Gallus gallus NDUFAF3 (NADH dehydrogenase [ubiquinone] 1 alpha subcomplex assembly factor 3)

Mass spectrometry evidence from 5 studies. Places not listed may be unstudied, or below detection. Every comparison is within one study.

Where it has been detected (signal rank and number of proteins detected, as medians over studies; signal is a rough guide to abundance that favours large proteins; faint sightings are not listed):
* DT40 cells	no. 2200 of 4100 (1 study)
* liver	no. 2700 of 5300 (1 study)
* chondrogenic micromass culture	no. 3500 of 5900 (1 study)
* brain	no. 4200 of 6300 (1 study)

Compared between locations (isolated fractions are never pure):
* migrasomes (trypsin) vs cell body, in Gallus gallus embryo cells: 1.7-fold higher (n=2)